CHCHD2P9 (CHCH domain-containing protein), Gallus gallus

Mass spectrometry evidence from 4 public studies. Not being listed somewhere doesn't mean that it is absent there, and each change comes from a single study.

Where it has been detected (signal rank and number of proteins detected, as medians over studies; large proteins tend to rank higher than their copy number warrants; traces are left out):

• midbrain; #1700 of 5800 (1 study)
• bursa of Fabricius (Gallus gallus with Reticuloendotheliosis virus); #2100 of 5600 (1 study)
• chondrogenic micromass culture; #2900 of 5900 (1 study)

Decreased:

• chondrogenic micromass cultures from chicken embryonic limb bud chondroprogenitor cells; day 15 vs day 1 of chondrogenic culture: quantified only in Day 1 (n=3)
• chondrogenic micromass cultures from chicken embryonic limb bud chondroprogenitor cells; day 6 vs day 1 of chondrogenic culture: quantified only in Day 1 (n=3)

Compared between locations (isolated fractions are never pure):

• Gallus gallus embryo cells; migrasomes (collagen) vs cell body: 1.5× lower (n=3)